Title: I79_007497 – Microtubule-associated proteins 1A/1B light chain 3A in Cricetulus griseus

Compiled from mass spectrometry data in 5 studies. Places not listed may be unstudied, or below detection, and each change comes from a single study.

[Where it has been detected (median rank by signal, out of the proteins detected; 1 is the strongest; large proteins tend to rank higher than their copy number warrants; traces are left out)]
CHO-K1 cells: rank 1300 of 4400 (3 studies, 650 to 1600)
CHO-K1GS cells: rank 3100 of 4700 (1 study)

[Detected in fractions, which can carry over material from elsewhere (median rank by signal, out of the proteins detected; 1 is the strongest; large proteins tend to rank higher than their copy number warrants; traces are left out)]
CHO cells, culture medium: rank 360 of 1400 (1 study)
CHO cells, subcellular fractions pooled: rank 1300 of 4600 (1 study)